== Ubl carboxyl-terminal hydrolase 18 (USP18), Homo sapiens [Q9UMW8] ==

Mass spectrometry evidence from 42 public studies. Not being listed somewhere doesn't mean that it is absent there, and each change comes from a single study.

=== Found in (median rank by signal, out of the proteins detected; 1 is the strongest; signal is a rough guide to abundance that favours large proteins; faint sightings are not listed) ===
umbilical vein endothelial cells [#1700 of 6500 (1 study)]
THP-1 cells (Homo sapiens with Mycobacterium marinum) [#1500 of 3100 (1 study)]
head and neck squamous cell carcinoma tumor [#3000 of 9200 (1 study)]
hCMEC/D3 cells [#1900 of 3200 (1 study)]
OCI-Ly1 cells [#3700 of 7900 (1 study)]
monocyte-derived macrophages [#3200 of 5800 (1 study)]
breast tumor [#2800 of 4100 (1 study)]
tumor pericytes [#3300 of 5600 (1 study)]
NCI-H660 cells [#4300 of 9500 (1 study)]
Caco-2 cells (Homo sapiens with Severe acute respiratory syndrome coronavirus 2) [#3900 of 7400 (1 study)]
HFFF-TERT fibroblasts (Homo sapiens with human cytomegalovirus) [#3500 of 5800 (1 study)]
HFF-1 cells (Homo sapiens with Human betaherpesvirus 5) [#3400 of 5100 (1 study)]
HUVEC [#3800 of 6000 (1 study)]
mesenchymal stem cells [#4100 of 6800 (1 study)]
JeKo-1 cells [#3700 of 5500 (1 study)]
MDA-MB-468 cells [#5400 of 11000 (1 study)]
SW1990 cells [#4500 of 7000 (1 study)]
Calu-3 cells (Homo sapiens with Severe acute respiratory syndrome coronavirus 2) [#4600 of 7400 (1 study)]
LNCaP cells [#5100 of 8800 (1 study)]
Caco-2 cells [#4700 of 7400 (1 study)]
iPSC-derived macrophages [#5400 of 9100 (1 study)]
LS1034 cells [#5500 of 7900 (1 study)]
LS180 cells [#7200 of 11000 (1 study)]
Huh7 cells [#7100 of 10000 (2 studies, 6600 to 7600)]

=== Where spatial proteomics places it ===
cytosol [NCI-H2009 cells]
nucleus [MRC-5 cells]

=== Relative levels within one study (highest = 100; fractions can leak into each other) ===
BT-549 cells 100, HCC70 cells 98, HCC1187 cells 84, LCC2 cells 77, down to HCC1569 cells 27
HCC38 cells 100, HCC1143 cells 67, MDA-MB-157 cells 56, HCC1419 cells 50, down to CAL-51 cells 41
CCRF-SB cells 100, COG-LL-356h cells 93, KARPAS-45 cells 91, MOLT-16 cells 50, down to COG-LL-319h cells 10

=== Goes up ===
IFN-beta deltaS13 vs wild-type IFN-beta, both at 1x dose, in human A549 lung epithelial cells carrying an ISG15-promoter Renilla reporter (AIR cells): 3.6x (n=3)
EBV infection (2 days) vs uninfected, in primary B cells isolated from human peripheral blood and cultured: 6.5x (n=3)
EBV infection (4 days) vs uninfected, in primary B cells isolated from human peripheral blood and cultured: 9.3x (n=3)
EBV infection (7 days) vs uninfected, in primary B cells isolated from human peripheral blood and cultured: 8x (n=3)
EBV infection (14 days) vs uninfected, in primary B cells isolated from human peripheral blood and cultured: 8.3x (n=3)
EBV infection (28 days) vs uninfected, in primary B cells isolated from human peripheral blood and cultured: 11x (n=3)
interferon gamma vs untreated, in human blood outgrowth endothelial cells grown in culture: 9.6x (n=3)
interferon gamma vs untreated, in cultured human brain endothelial cells: 4.7x (n=3)
SARS-CoV-2 infection (24 h) vs mock, in human Caco-2 cells: 1.9x (n=3)
SARS-CoV-2 infection (24 h) vs mock, in human Calu-3 cells: 1.7x (n=3)
ancestral SARS-CoV-2 (3 days) vs UV-inactivated ancestral virus, in human Calu-3 lung adenocarcinoma cells: 3.6x (n=3)
ancestral SARS-CoV-2 (3 days) vs not infected, in human Calu-3 lung adenocarcinoma cells: 3.8x (n=3)
alpha variant SARS-CoV-2 (3 days) vs not infected, in human Calu-3 lung adenocarcinoma cells: 3.7x (n=3)
ancestral SARS-CoV-2 (7 days) vs UV-inactivated ancestral virus, in human Calu-3 lung adenocarcinoma cells: 4x (n=3); this study has 2 more such comparisons
100 U interferon-beta vs vehicle at time point 6, in primary human CD4 T cells: quantified only in 100U t6 (n=4)
1000 U interferon-beta vs vehicle at time point 6, in primary human CD4 T cells: quantified only in 1000U t6 (n=4)
100 U interferon-beta vs vehicle at time point 7, in primary human CD4 T cells: 11x (n=4)
1000 U interferon-beta vs vehicle at time point 7, in primary human CD4 T cells: 12x (n=4)
Sendai virus infection vs uninfected, in subcellular fractions of human fibroblast cells: 2.7x (n=3)
IFNγ vs untreated, in human HAP1 wild-type cells: 2x (n=3)
LPS (6 h) vs unstimulated, in human iPSC-derived macrophages (KOLF2 line) differentiated in culture: 4.8x (n=3)
LPS (24 h) vs unstimulated, in human iPSC-derived macrophages (KOLF2 line) differentiated in culture: 3.1x (n=3)
CTL019 CAR-T cells (3 days) vs no CAR-T cells, non-targeting control, in human JeKo-1 mantle cell lymphoma cells with CRISPR activation: 2.8x (n=3)
erdafitinib-resistant vs parental, in human JMSU1 bladder cancer cells: quantified only in resistant (n=3)
CD44 siRNA knockdown vs control, in human MDA-MB-468 breast cancer cells: 1.3x (n=3)
M1 polarization (LPS + IFN-gamma) vs M2 polarization (IL-4 + IL-13), in in vitro polarized macrophages derived from blood monocytes of healthy donors: quantified only in M1 macrophages (n=3)
IFN-γ (24 h) vs no IFN-γ, both with PTP4A1 siRNA, in human NCI-H1944 lung adenocarcinoma cells: 1.7x (n=3)
IFN-γ (48 h) vs no IFN-γ, both with PTP4A1 siRNA, in human NCI-H1944 lung adenocarcinoma cells: 1.6x (n=3)
5 uM brequinar (24 h) vs DMSO, in human PaTu-8902 pancreatic cancer cells: 1.4x (n=3)
heat-inactivated MVA (12 h) vs mock-infected (12 h), in PMA-differentiated human THP-1 macrophages: 12x (n=2)
tRNALeu(TAA) transfection vs no tRNA, both with 100 nM camptothecin, in human TOV-112D ovarian cancer cells treated with transfection reagent: 18x (n=3)

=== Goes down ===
acetaminophen plus interleukin-6 vs interleukin-6 alone, in human HepG2 hepatoma cells: 2.6x (n=3)
diclofenac plus interleukin-6 vs interleukin-6 alone, in human HepG2 hepatoma cells: 5.1x (n=3)
acetaminophen vs DMSO vehicle, in human HepG2 hepatoma cells: 2.7x (n=3)
diclofenac vs DMSO vehicle, in human HepG2 hepatoma cells: 8.6x (n=3)
RNF19B activation vs non-targeting control, in human JeKo-1 mantle cell lymphoma cells with CRISPR activation: 9.4x (n=3)
compound T (48 h) vs DMSO, in human LNCaP cells: 3.2x (n=3)
long-term estrogen-deprived (LTED) cells in their own estrogen-free medium vs parental cells in normal medium, in human MCF7 breast cancer cells: quantified only in parental (n=3)
TBXT-inhibiting DARPin D4 vs control DARPin E3_5, both with non-targeting sgRNA, in human UM-Chor1 chordoma cells expressing Cas9: quantified only in control (n=3)
TBXT-inhibiting DARPin D4 vs control DARPin E3_5, both with IGFBP3 knockout, in human UM-Chor1 chordoma cells expressing Cas9: quantified only in IGFBP3 KO (n=3)

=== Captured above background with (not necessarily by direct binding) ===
mature ISG15 bait vs eDHFR bait, both with interferon-α for 24 h, in anti-FLAG Virotrap particle pull-downs from human HEK293T cells: quantified only in ISG15 + IFN (n=4)
non-conjugatable ISG15 bait vs eDHFR bait, both with interferon-α for 24 h, in anti-FLAG Virotrap particle pull-downs from human HEK293T cells: quantified only in ISG15 GG>AA + IFN (n=4)
ISG15 precursor bait vs eDHFR bait, both with interferon-α for 24 h, in anti-FLAG Virotrap particle pull-downs from human HEK293T cells: quantified only in pre-ISG15 + IFN (n=4)
PPP4R3A-Venus vs Venus alone, V5 control cells, untreated, in affinity purifications from human OVCAR5 cells: quantified only in V5 R3A (n=3)